## Lipids and long-chain acylcarnitines detected in longissimus dorsi muscle of grain-finished Black Angus cattle

This panel comes from the hydrophobic, late-eluting positive-mode fraction of an untargeted metabolomic analysis of beef. The muscle was taken from Black Angus cattle finished on grain in a Midwest feedlot. It captures membrane phospholipids, sphingolipids, sterols and fat-soluble vitamins.

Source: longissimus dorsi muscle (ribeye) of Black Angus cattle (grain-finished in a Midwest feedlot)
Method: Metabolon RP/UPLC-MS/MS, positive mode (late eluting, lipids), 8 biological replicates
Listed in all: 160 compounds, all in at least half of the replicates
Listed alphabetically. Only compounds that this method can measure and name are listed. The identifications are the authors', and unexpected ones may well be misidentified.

| metabolite | detected in |
| --- | --- |
| alpha-Tocopherol | 8/8 |
| Biliverdin | 5/8 |
| CAR 10:0 | 8/8 |
| CAR 10:0;OH | 8/8 |
| CAR 10:1 | 8/8 |
| CAR 11:1 | 8/8 |
| CAR 12:0 | 8/8 |
| CAR 12:1 | 8/8 |
| CAR 14:0 | 8/8 |
| CAR 14:1 (tentative) | 8/8 |
| CAR 16:0 | 8/8 |
| CAR 16:0;OH | 8/8 |
| CAR 16:1 (tentative) | 8/8 |
| CAR 17:0 (tentative) | 8/8 |
| CAR 18:0 | 8/8 |
| CAR 18:1 | 8/8 |
| CAR 18:1;OH | 8/8 |
| CAR 18:2 (tentative) | 8/8 |
| CAR 20:0 (tentative) | 8/8 |
| CAR 20:1 (tentative) | 8/8 |
| CAR 20:2 (tentative) | 8/8 |
| CAR 20:3 (tentative) | 8/8 |
| CAR 20:4 | 8/8 |
| CAR 22:0 (tentative) | 8/8 |
| CAR 22:1 (tentative) | 8/8 |
| CAR 22:2 (tentative) | 8/8 |
| CAR 22:3 (tentative) | 8/8 |
| CAR 24:0 (tentative) | 8/8 |
| CAR 24:1 (tentative) | 8/8 |
| CAR 24:2 (tentative) | 8/8 |
| CAR 8:0 | 8/8 |
| Cer 17:1;O2/16:0 (tentative) | 6/8 |
| Cer 18:0;O2/16:0 | 6/8 |
| Cer 18:1;O2/16:0 | 8/8 |
| Cer 18:1;O2/18:0 (tentative) | 8/8 |
| Cer 18:2;O2/16:0 (tentative) | 6/8 |
| Cer 32:1;O2 (tentative) | 6/8 |
| Cer 35:1;O2 (tentative) | 8/8 |
| Cer 38:1;O2 (tentative) | 6/8 |
| Cer 40:2;O2 (tentative) | 4/8 |
| Cer 42:3;O2 (tentative) | 6/8 |
| Cholest-4-en-3-one | 5/8 |
| Cholesterol | 8/8 |
| cis-3,4-Methyleneheptanoylcarnitine | 8/8 |
| gamma-Tocopherol or beta-Tocopherol | 5/8 |
| HexCer 18:1;O2/18:0 | 8/8 |
| HexPE 18:0_20:4 (tentative) | 8/8 |
| LacCer 18:1;O2/16:0 | 6/8 |
| LacCer 18:1;O2/18:0 (tentative) | 8/8 |
| LPC 15:0 (tentative) | 4/8 |
| LPC 16:0 | 8/8 |
| LPC 16:1 (tentative) | 8/8 |
| LPC 18:0 | 8/8 |
| LPC 18:3 (tentative) | 8/8 |
| LPC O-16:0 | 8/8 |
| LPC O-18:0 (tentative) | 8/8 |
| LPC P-16:0 (tentative) | 8/8 |
| LPE 16:0 | 8/8 |
| LPE 18:0 | 8/8 |
| LPE P-16:0 (tentative) | 8/8 |
| LPE P-18:0 (tentative) | 8/8 |
| LPE P-18:1 (tentative) | 8/8 |
| LPS 18:0 (tentative) | 8/8 |
| PC 14:0/16:0 | 8/8 |
| PC 15:0/20:4 (tentative) | 6/8 |
| PC 16:0/15:0 (tentative) | 7/8 |
| PC 16:0/16:0 | 8/8 |
| PC 16:0/16:1 (tentative) | 8/8 |
| PC 16:0/18:0 | 8/8 |
| PC 16:0/18:1 | 8/8 |
| PC 16:0/18:2 | 8/8 |
| PC 16:0/20:3 (tentative) | 8/8 |
| PC 16:0/20:4 | 8/8 |
| PC 16:0/20:5 (tentative) | 8/8 |
| PC 16:0/22:6 | 8/8 |
| PC 16:0_18:2;O (tentative) | 8/8 |
| PC 16:0_18:3 (tentative) | 8/8 |
| PC 16:1/18:3 (tentative) | 8/8 |
| PC 17:0/18:1 (tentative) | 8/8 |
| PC 17:0/18:2 (tentative) | 8/8 |
| PC 17:0/20:4 (tentative) | 8/8 |
| PC 18:0/18:1 | 8/8 |
| PC 18:0/18:2 (tentative) | 8/8 |
| PC 18:0/20:3 (tentative) | 8/8 |
| PC 18:0/20:4 | 8/8 |
| PC 18:0/22:4 (tentative) | 8/8 |
| PC 18:0/22:5 (tentative) | 8/8 |
| PC 18:0/22:6 | 4/8 |
| PC 18:0_18:2;O (tentative) | 6/8 |
| PC 18:1/22:6 (tentative) | 8/8 |
| PC 18:2/18:2 | 8/8 |
| PC 18:2/18:3 (tentative) | 5/8 |
| PC 18:2/20:4 (tentative) | 8/8 |
| PC 38:2 (tentative) | 8/8 |
| PC O-16:0/16:0 (tentative) | 8/8 |
| PC O-16:0/18:0 (tentative) | 8/8 |
| PC O-16:0/18:2 (tentative) | 8/8 |
| PC P-16:0/16:0 (tentative) | 8/8 |
| PC P-16:0/16:1 (tentative) | 8/8 |
| PC P-16:0/18:1 (tentative) | 8/8 |
| PC P-16:0/18:2 (tentative) | 8/8 |
| PC P-16:0/20:4 (tentative) | 8/8 |
| PC P-16:0/22:6 (tentative) | 8/8 |
| PC P-18:0/22:6 (tentative) | 8/8 |
| PE 16:0/18:1 | 8/8 |
| PE 16:0/18:2 | 8/8 |
| PE 16:0/20:4 (tentative) | 8/8 |
| PE 16:0/22:6 (tentative) | 4/8 |
| PE 16:0_18:0 (tentative) | 6/8 |
| PE 16:0_20:5 (tentative) | 4/8 |
| PE 18:0/18:1 | 8/8 |
| PE 18:0/18:2 (tentative) | 8/8 |
| PE 18:0/20:3 (tentative) | 8/8 |
| PE 18:0/20:4 | 8/8 |
| PE 18:0/22:6 (tentative) | 8/8 |
| PE 18:1/20:4 (tentative) | 6/8 |
| PE P-16:0/18:1 (tentative) | 8/8 |
| PE P-16:0/18:2 (tentative) | 8/8 |
| PE P-16:0/20:4 (tentative) | 8/8 |
| PE P-18:0/18:1 | 8/8 |
| PE P-18:0/20:4 (tentative) | 8/8 |
| PE P-18:1/18:1 (tentative) | 8/8 |
| PG 16:0_18:1 | 6/8 |
| PI 18:0/18:1 (tentative) | 5/8 |
| PI 18:0/18:2 | 6/8 |
| PI 18:0/20:4 | 8/8 |
| PI 18:0_20:3 (tentative) | 6/8 |
| PI 18:1/20:4 (tentative) | 4/8 |
| Protoporphyrin IX | 4/8 |
| PS 18:0/20:4 | 8/8 |
| PS 18:0_18:1 | 8/8 |
| PS 18:0_18:2 | 8/8 |
| PS 18:0_20:3 (tentative) | 8/8 |
| PS 18:0_22:6 (tentative) | 4/8 |
| SM 18:0;O2/14:0 (tentative) | 6/8 |
| SM 18:0;O2/16:0 (tentative) | 8/8 |
| SM 18:0;O2/22:0 (tentative) | 8/8 |
| SM 18:1;O2/14:0 or SM 16:1;O2/16:0 (tentative) | 8/8 |
| SM 18:1;O2/18:0 | 8/8 |
| SM 18:1;O2/18:1 or SM 18:2;O2/18:0 | 8/8 |
| SM 18:1;O2/22:0 (tentative) | 8/8 |
| SM 18:1;O2/22:1 or SM 18:2;O2/22:0 or SM 16:1;O2/24:1 (tentative) | 8/8 |
| SM 18:1;O2/23:0 (tentative) | 8/8 |
| SM 18:1;O2/24:0 | 8/8 |
| SM 31:1;O2 (tentative) | 6/8 |
| SM 33:1;O2 (tentative) | 8/8 |
| SM 34:1;O2 | 8/8 |
| SM 35:1;O2 | 8/8 |
| SM 36:0;O2 (tentative) | 8/8 |
| SM 38:0;O2 (tentative) | 8/8 |
| SM 38:1;O2 (tentative) | 8/8 |
| SM 39:1;O2 (tentative) | 5/8 |
| SM 41:2;O2 (tentative) | 8/8 |
| SM 42:3;O2 (tentative) | 8/8 |
| SM 43:1;O2 (tentative) | 8/8 |
| SPB 16:1;O2 (tentative) | 8/8 |
| Sphingadienine | 8/8 |
| Sphinganine | 8/8 |
| Sphingosine | 8/8 |
| Stearoyl ethanolamide | 8/8 |

Phosphatidylcholines and phosphatidylethanolamines dominate the list, including many plasmalogen (P-) species typical of muscle membranes. Long-chain acylcarnitines, ceramides and sphingomyelins are also detected, as are cholesterol and alpha-tocopherol. Many lipid identifications are marked tentative, and chain composition should be read with that in mind.